# GALNT2 (Polypeptide N-acetylgalactosaminyltransferase) in Canis lupus

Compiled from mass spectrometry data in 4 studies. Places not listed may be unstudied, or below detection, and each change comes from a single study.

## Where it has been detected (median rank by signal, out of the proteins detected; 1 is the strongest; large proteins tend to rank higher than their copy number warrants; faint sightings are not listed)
cerebrospinal fluid — no. 480 of 1000 (1 study)
mammary tumor — no. 840 of 2000 (1 study)
endothelial colony-forming cells — no. 2100 of 7200 (1 study)

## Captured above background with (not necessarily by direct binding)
claudin 15 pull-down vs GFP alone [anti-GFP pull-downs from MDCK-C7 cells expressing tagged human claudins or GFP]: 2.2× (n=4)

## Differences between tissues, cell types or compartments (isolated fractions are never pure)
SEC fraction 3 (EV-enriched) vs intact CSF [pooled cerebrospinal fluid from dogs]: 13× lower (n=3)